A0A0D3CTI0 (Fructose-bisphosphate aldolase), Brassica oleracea

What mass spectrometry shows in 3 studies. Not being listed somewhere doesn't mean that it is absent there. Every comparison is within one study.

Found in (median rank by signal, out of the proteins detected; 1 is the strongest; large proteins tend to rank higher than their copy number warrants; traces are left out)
- fermented cabbage (microbial community with Brassica oleracea) [#13 of 1000 (1 study)]
- leaf [#1100 of 5200 (1 study)]

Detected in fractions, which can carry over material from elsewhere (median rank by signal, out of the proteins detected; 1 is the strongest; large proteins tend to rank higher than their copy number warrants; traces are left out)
- apoplast, extracellular vesicles [#190 of 890 (1 study)]